XRN4 (5'-3' exoribonuclease 4), Arabidopsis thaliana

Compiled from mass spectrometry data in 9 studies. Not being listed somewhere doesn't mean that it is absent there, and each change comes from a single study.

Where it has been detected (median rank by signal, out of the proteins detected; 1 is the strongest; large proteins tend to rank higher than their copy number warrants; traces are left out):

- seedling | rank 3500 of 6100 (2 studies, 3300 to 3700)
- seed | rank 4400 of 7800 (1 study)
- root | rank 4000 of 6200 (2 studies, 3100 to 4900)
- whole plant | rank 5000 of 8500 (2 studies, 4300 to 5600)

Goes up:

- whole Arabidopsis thaliana plants | var1-1 mutant vs wild type, under cold stress at 12 °C | 3.6-fold (n=3)
- Arabidopsis thaliana Col-0 plants | carbon starvation vs control with carbon | 2.2-fold (n=4)
- Arabidopsis thaliana plants | carbon starvation vs control with carbon, in atg5 knockout | 9.1-fold (n=4)
- Arabidopsis thaliana plants | nitrogen starvation vs control with nitrogen, in atg5 knockout | 2.3-fold (n=4)
- Arabidopsis thaliana plants | carbon starvation vs control with carbon, in atg7 knockout | 7.7-fold (n=4)
- Arabidopsis thaliana plants | carbon starvation vs control with carbon, in atg8 nine-gene mutant | 6.4-fold (n=4)

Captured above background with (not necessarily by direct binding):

- pull-downs with beads from nucleoplasmic protein extract of Arabidopsis thaliana | AtGRP7 RNA-bait pull-down vs empty beads | 2.6-fold (n=4)